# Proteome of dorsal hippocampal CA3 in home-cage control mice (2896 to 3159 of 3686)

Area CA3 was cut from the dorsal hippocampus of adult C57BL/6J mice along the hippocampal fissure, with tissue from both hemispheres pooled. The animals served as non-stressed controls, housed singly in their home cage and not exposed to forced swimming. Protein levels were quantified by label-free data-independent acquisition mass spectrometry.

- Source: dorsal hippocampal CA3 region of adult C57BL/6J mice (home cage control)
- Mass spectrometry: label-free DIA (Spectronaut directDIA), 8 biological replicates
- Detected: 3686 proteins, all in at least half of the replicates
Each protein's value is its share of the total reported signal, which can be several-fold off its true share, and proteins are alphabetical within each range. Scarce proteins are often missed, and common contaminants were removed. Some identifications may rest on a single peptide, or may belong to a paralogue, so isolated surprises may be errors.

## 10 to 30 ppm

| Symbol | Description |
| --- | --- |
| Abhd11 | sn-1-specific diacylglycerol lipase ABHD11 |
| Ablim3 | Actin-binding LIM protein 3 |
| Acox1 | Peroxisomal acyl-coenzyme A oxidase 1 |
| Acss1 | Acetyl-coenzyme A synthetase 2-like, mitochondrial |
| Acy1 | Aminoacylase-1 |
| Adgrb1 | Adhesion G protein-coupled receptor B1 |
| Adgrb3 | Adhesion G protein-coupled receptor B3 |
| Adpgk | ADP-dependent glucokinase |
| Afdn | Afadin |
| Agfg1 | Arf-GAP domain and FG repeat-containing protein 1 |
| Akt1 | RAC-alpha serine/threonine-protein kinase |
| Aldh3b1 | Aldehyde dehydrogenase family 3 member B1 |
| Ank1 | Ankyrin-1 |
| Ankmy2 | Ankyrin repeat and MYND domain-containing protein 2 |
| Apip | Methylthioribulose-1-phosphate dehydratase |
| Aplp2 | Amyloid beta precursor like protein 2 |
| Arhgef17 | Rho guanine nucleotide exchange factor 17 |
| Armcx3 | Armadillo repeat-containing X-linked protein 3 |
| Arsa | Arylsulfatase A |
| Atox1 | Copper transport protein ATOX1 |
| Bckdk | Branched-chain alpha-ketoacid dehydrogenase kinase |
| Bcr | Breakpoint cluster region protein |
| Bid | BH3-interacting domain death agonist |
| Brcc3 | Lys-63-specific deubiquitinase BRCC36 |
| Btbd8 | BTB/POZ domain-containing protein 8 |
| Btf3 | Transcription factor BTF3 |
| Calcoco1 | Calcium-binding and coiled-coil domain-containing protein 1 |
| Calu | Calumenin |
| Camsap1 | Calmodulin-regulated spectrin-associated protein 1 |
| Cars2 | Probable cysteine--tRNA ligase, mitochondrial |
| Cbl | E3 ubiquitin-protein ligase CBL |
| Cbx5 | Chromobox protein homolog 5 |
| Ccar1 | Cell division cycle and apoptosis regulator protein 1 |
| Ccdc127 | Coiled-coil domain-containing protein 127 |
| Ccs | Copper chaperone for superoxide dismutase |
| Cdc5l | Cell division cycle 5-like protein |
| Cetn2 | Centrin-2 |
| Chtop | Chromatin target of PRMT1 protein |
| Cirbp | Cold-inducible RNA-binding protein |
| Clcn3 | H(+)/Cl(-) exchange transporter 3 |
| Clcn6 | H(+)/Cl(-) exchange transporter 6 |
| Clic1 | Chloride intracellular channel protein 1 |
| Clpx | ATP-dependent clpX-like chaperone, mitochondrial |
| Cluh | Clustered mitochondria protein homolog |
| Cnbp | CCHC-type zinc finger nucleic acid binding protein |
| Cnot1 | CCR4-NOT transcription complex subunit 1 |
| Cnot9 | CCR4-NOT transcription complex subunit 9 |
| Commd3 | COMM domain-containing protein 3 |
| Commd9 | COMM domain-containing protein 9 |
| Coq7 | NADPH-dependent 3-demethoxyubiquinone 3-hydroxylase, mitochondrial |
| Cpne5 | Copine-5 |
| Cpped1 | Serine/threonine-protein phosphatase CPPED1 |
| Crocc | Rootletin |
| Csnk1e | Casein kinase I isoform epsilon |
| Dab2ip | Disabled homolog 2-interacting protein |
| Dcun1d2 | DCN1-like protein 2 |
| Ddi2 | Protein DDI1 homolog 2 |
| Dguok | Deoxyguanosine kinase, mitochondrial |
| Dhdh | Trans-1,2-dihydrobenzene-1,2-diol dehydrogenase |
| Dnajb5 | DnaJ homolog subfamily B member 5 |
| Dock3 | Dedicator of cytokinesis protein 3 |
| Dpm1 | Dolichol-phosphate mannosyltransferase subunit 1 |
| Dpp7 | Dipeptidyl peptidase 2 |
| Edc4 | Enhancer of mRNA-decapping protein 4 |
| Elmod1 | ELMO domain-containing protein 1 |
| Elp2 | Elongator complex protein 2 |
| Ero1a | ERO1-like protein alpha |
| Fam114a2 | Protein FAM114A2 |
| Fam171b | Protein FAM171B |
| Fam241b | Protein FAM241B |
| Fbxl15 | F-box/LRR-repeat protein 15 |
| Fbxo6 | F-box only protein 6 |
| Fgf12 | Fibroblast growth factor 12 |
| Frmd8 | FERM domain-containing protein 8 |
| Fxr2 | RNA-binding protein FXR2 |
| G6pc3 | Glucose-6-phosphatase 3 |
| Gabrb2 | Gamma-aminobutyric acid receptor subunit beta-2 |
| Gfus | GDP-L-fucose synthase |
| Gprin3 | G protein-regulated inducer of neurite outgrowth 3 |
| Gpsm1 | G-protein-signaling modulator 1 |
| Hapln2 | Hyaluronan and proteoglycan link protein 2 |
| Hdac6 | Protein deacetylase HDAC6 |
| Heatr5b | HEAT repeat-containing protein 5B |
| Hectd3 | E3 ubiquitin-protein ligase HECTD3 |
| Hip1 | Huntingtin-interacting protein 1 |
| Hspbp1 | Hsp70-binding protein 1 |
| Iah1 | Isoamyl acetate-hydrolyzing esterase 1 homolog |
| Igsf21 | Immunoglobulin superfamily member 21 |
| Islr2 | Immunoglobulin superfamily containing leucine-rich repeat protein 2 |
| Isoc1 | Isochorismatase domain-containing protein 1 |
| Itsn2 | Intersectin-2 |
| Jph1 | Junctophilin-1 |
| Jph4 | Junctophilin-4 |
| Jup | Junction plakoglobin |
| Kcnj3 | G protein-activated inward rectifier potassium channel 1 |
| Kpna1 | Importin subunit alpha-5 |
| Kpna6 | Importin subunit alpha-7 |
| Ktn1 | Kinectin |
| Kyat1 | Kynurenine--oxoglutarate transaminase 1 |
| Lamb2 | Laminin subunit beta-2 |
| Lamtor2 | Ragulator complex protein LAMTOR2 |
| Lgi2 | Leucine-rich repeat LGI family member 2 |
| Lhpp | Phospholysine phosphohistidine inorganic pyrophosphate phosphatase |
| Lmbrd2 | G-protein coupled receptor-associated protein LMBRD2 |
| Lmtk3 | Serine/threonine-protein kinase LMTK3 |
| Lpgat1 | Acyl-CoA:lysophosphatidylglycerol acyltransferase 1 |
| Lrrc40 | Leucine-rich repeat-containing protein 40 |
| Lrrtm2 | Leucine-rich repeat transmembrane neuronal protein 2 |
| Luzp1 | Leucine zipper protein 1 |
| Map2k7 | Dual specificity mitogen-activated protein kinase kinase 7 |
| Mapk8 | Mitogen-activated protein kinase 8 |
| Mark3 | MAP/microtubule affinity-regulating kinase 3 |
| Mark4 | MAP/microtubule affinity-regulating kinase 4 |
| Mars2 | Methionine--tRNA ligase, mitochondrial |
| Mast1 | Microtubule-associated serine/threonine-protein kinase 1 |
| Mcat | Malonyl-CoA-acyl carrier protein transacylase, mitochondrial |
| Mfsd6 | Major facilitator superfamily domain-containing protein 6 |
| Mios | GATOR2 complex protein MIOS |
| Mogs | Mannosyl-oligosaccharide glucosidase |
| Mrpl10 | Large ribosomal subunit protein uL10m |
| Mrpl16 | Large ribosomal subunit protein uL16m |
| Mrpl18 | Large ribosomal subunit protein uL18m |
| Mrpl22 | Large ribosomal subunit protein uL22m |
| Mrpl40 | Large ribosomal subunit protein mL40 |
| Mrpl45 | Large ribosomal subunit protein mL45 |
| Mrps17 | Small ribosomal subunit protein uS17m |
| Mrps18b | Small ribosomal subunit protein mS40 |
| Mrps22 | Small ribosomal subunit protein mS22 |
| Mrps9 | Small ribosomal subunit protein uS9m |
| Msi2 | RNA-binding protein Musashi homolog 2 |
| Mycbp2 | E3 ubiquitin-protein ligase MYCBP2 |
| Myg1 | MYG1 exonuclease |
| Naa30 | N-alpha-acetyltransferase 30 |
| Napepld | N-acyl-phosphatidylethanolamine-hydrolyzing phospholipase D |
| Nenf | Neudesin |
| Nlgn1 | Neuroligin-1 |
| Nlgn4l | Neuroligin 4-like |
| Noct | Nocturnin |
| Nop58 | Nucleolar protein 58 |
| Nrdc | Nardilysin |
| Nrp2 | Neuropilin-2 |
| Ntmt1 | N-terminal Xaa-Pro-Lys N-methyltransferase 1 |
| Nucb2 | Nucleobindin-2 |
| Nudcd2 | NudC domain-containing protein 2 |
| Nup54 | Nuclear pore complex protein Nup54 |
| Pak5 | Serine/threonine-protein kinase PAK 5 |
| Pam | Peptidyl-glycine alpha-amidating monooxygenase |
| Pam16 | Mitochondrial import inner membrane translocase subunit TIM16 |
| Pank4 | 4'-phosphopantetheine phosphatase |
| Parp1 | Poly [ADP-ribose] polymerase 1 |
| Pdlim5 | PDZ and LIM domain protein 5 |
| Pex19 | Peroxisomal biogenesis factor 19 |
| Pfkfb2 | 6-phosphofructo-2-kinase/fructose-2,6-bisphosphatase 2 |
| Phkb | Phosphorylase b kinase regulatory subunit beta |
| Pi4k2a | Phosphatidylinositol 4-kinase type 2-alpha |
| Plekhg5 | Pleckstrin homology domain-containing family G member 5 |
| Pls1 | Plastin-1 |
| Plxnb2 | Plexin-B2 |
| Pnkd | Probable thioesterase PNKD |
| Pnpt1 | Polyribonucleotide nucleotidyltransferase 1, mitochondrial |
| Poglut1 | Protein O-glucosyltransferase 1 |
| Poldip3 | Polymerase delta-interacting protein 3 |
| Ppp1r11 | E3 ubiquitin-protein ligase PPP1R11 |
| Ppp1r12c | Protein phosphatase 1 regulatory subunit 12C |
| Prex1 | Phosphatidylinositol 3,4,5-trisphosphate-dependent Rac exchanger 1 protein |
| Prx | Periaxin |
| Ptdss1 | Phosphatidylserine synthase 1 |
| Pten | Phosphatidylinositol 3,4,5-trisphosphate 3-phosphatase and dual-specificity protein phosphatase PTEN |
| Ptn | Pleiotrophin |
| Ptpmt1 | Phosphatidylglycerophosphatase and protein-tyrosine phosphatase 1 |
| Ptpn5 | Tyrosine-protein phosphatase non-receptor type 5 |
| Ptprn | Receptor-type tyrosine-protein phosphatase-like N |
| Ptrh2 | Peptidyl-tRNA hydrolase 2, mitochondrial |
| Pzp | Pregnancy zone protein |
| Q9CYI0 | Protein Njmu-R1 |
| Rab27b | Ras-related protein Rab-27B |
| Rabgef1 | Rab5 GDP/GTP exchange factor |
| Ralb | Ras-related protein Ral-B |
| Raly | RNA-binding protein Raly |
| Ranbp9 | Ran-binding protein 9 |
| Rbbp4 | Histone-binding protein RBBP4 |
| Rbfox1 | RNA binding protein fox-1 homolog 1 |
| Rbfox3 | RNA binding protein fox-1 homolog 3 |
| Rell2 | RELT-like protein 2 |
| Rem2 | GTP-binding protein REM 2 |
| Rgs20 | Regulator of G-protein signaling 20 |
| Rhot2 | Mitochondrial Rho GTPase 2 |
| Rimoc1 | RAB7A-interacting MON1-CCZ1 complex subunit 1 |
| Robo2 | Roundabout homolog 2 |
| Rrbp1 | Ribosome-binding protein 1 |
| S100a16 | Protein S100-A16 |
| Sars2 | Serine--tRNA ligase, mitochondrial |
| Scg3 | Secretogranin-3 |
| Scrg1 | Scrapie-responsive protein 1 |
| Sel1l | Protein sel-1 homolog 1 |
| Selenof | Selenoprotein F |
| Selenom | Selenoprotein M |
| Sf3a1 | Splicing factor 3A subunit 1 |
| Shoc2 | Leucine-rich repeat protein SHOC-2 |
| Sirt5 | NAD-dependent protein deacylase sirtuin-5, mitochondrial |
| Slc12a9 | Solute carrier family 12 member 9 |
| Slc25a42 | Mitochondrial coenzyme A transporter SLC25A42 |
| Slc39a7 | Zinc transporter SLC39A7 |
| Slc4a7 | Sodium bicarbonate cotransporter 3 |
| Slc4a8 | Electroneutral sodium bicarbonate exchanger 1 |
| Slirp | SRA stem-loop-interacting RNA-binding protein, mitochondrial |
| Slmap | Sarcolemmal membrane-associated protein |
| Sorcs2 | VPS10 domain-containing receptor SorCS2 |
| Spag9 | C-Jun-amino-terminal kinase-interacting protein 4 |
| Spart | Spartin |
| Spast | Spastin |
| Sphk2 | Sphingosine kinase 2 |
| Sphkap | A-kinase anchor protein SPHKAP |
| Ssrp1 | FACT complex subunit SSRP1 |
| Stk11 | Serine/threonine-protein kinase STK11 |
| Stk32c | Serine/threonine-protein kinase 32C |
| Supv3l1 | ATP-dependent RNA helicase SUPV3L1, mitochondrial |
| Taco1 | Translational activator of cytochrome c oxidase 1 |
| Tagln | Transgelin |
| Tanc1 | Protein TANC1 |
| Tanc2 | Protein TANC2 |
| Tango2 | Transport and Golgi organization 2 homolog |
| Tbc1d17 | TBC1 domain family member 17 |
| Tbc1d9b | TBC1 domain family member 9B |
| Tbl2 | Transducin beta-like protein 2 |
| Tex2 | Testis-expressed protein 2 |
| Thrsp | Thyroid hormone-inducible hepatic protein |
| Thumpd1 | THUMP domain-containing protein 1 |
| Tiam1 | Rho guanine nucleotide exchange factor TIAM1 |
| Tkfc | Triokinase/FMN cyclase |
| Tnc | Tenascin |
| Tnik | Traf2 and NCK-interacting protein kinase |
| Tpr | Nucleoprotein TPR |
| Tprkb | EKC/KEOPS complex subunit Tprkb |
| Traf3 | TNF receptor-associated factor 3 |
| Trappc14 | Trafficking protein particle complex subunit 14 |
| Tsnax | Translin-associated protein X |
| Ttc39c | Tetratricopeptide repeat protein 39C |
| Ttc9 | Tetratricopeptide repeat protein 9A |
| Ttl | Tubulin--tyrosine ligase |
| Ttyh3 | Protein tweety homolog 3 |
| U2af1 | Splicing factor U2AF 35 kDa subunit |
| Uap1 | UDP-N-acetylhexosamine pyrophosphorylase |
| Ube2h | Ubiquitin-conjugating enzyme E2 H |
| Ube2v1 | Ubiquitin-conjugating enzyme E2 variant 1 |
| Ube3c | Ubiquitin-protein ligase E3C |
| Ube4a | Ubiquitin conjugation factor E4 A |
| Ubtf | Nucleolar transcription factor 1 |
| Ugt8 | 2-hydroxyacylsphingosine 1-beta-galactosyltransferase |
| Uqcc2 | Ubiquinol-cytochrome c reductase complex assembly factor 2 |
| Usp19 | Ubiquitin carboxyl-terminal hydrolase 19 |
| Vamp4 | Vesicle-associated membrane protein 4 |
| Vps26c | Vacuolar protein sorting-associated protein 26C |
| Vps37b | Vacuolar protein sorting-associated protein 37B |
| Vps37c | Vacuolar protein sorting-associated protein 37C |
| Washc4 | WASH complex subunit 4 |
| Wbp11 | WW domain-binding protein 11 |
| Ybx1 | Y-box-binding protein 1 |
| Zdhhc5 | Palmitoyltransferase ZDHHC5 |
| Zfand2b | AN1-type zinc finger protein 2B |
| Zfyve1 | Zinc finger FYVE domain-containing protein 1 |
| Znf428 | Zinc finger protein 428 |
| Znrd2 | Protein ZNRD2 |
| Zwint | Outer kinetochore KNL1 complex subunit ZWINT |